**PF3D7_1411200 (Rhomboid-like protease), Plasmodium falciparum**

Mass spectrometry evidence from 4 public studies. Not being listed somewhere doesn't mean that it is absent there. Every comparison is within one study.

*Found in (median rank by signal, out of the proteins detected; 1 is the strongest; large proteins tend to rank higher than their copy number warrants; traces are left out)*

  gametocytes | rank 1400 of 4300 (1 study)
  cultured cells (Plasmodium falciparum with Homo sapiens) | rank 1600 of 2500 (1 study)
  cultured cells | rank 2500 of 3800 (2 studies, 2400 to 2600)
  asexual blood stage (Plasmodium falciparum with Homo sapiens) | rank 3700 of 5900 (1 study)